ROHU_026592 – L-lactate dehydrogenase in Labeo rohita [A0A498MKB6]

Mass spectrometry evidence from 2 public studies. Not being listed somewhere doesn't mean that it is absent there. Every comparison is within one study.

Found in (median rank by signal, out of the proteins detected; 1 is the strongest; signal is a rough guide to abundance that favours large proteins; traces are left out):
* kidney	#70 of 820 (1 study)
* intestine	#150 of 2000 (1 study)
* kidney (Labeo rohita with Edwardsiella tarda)	#140 of 660 (1 study)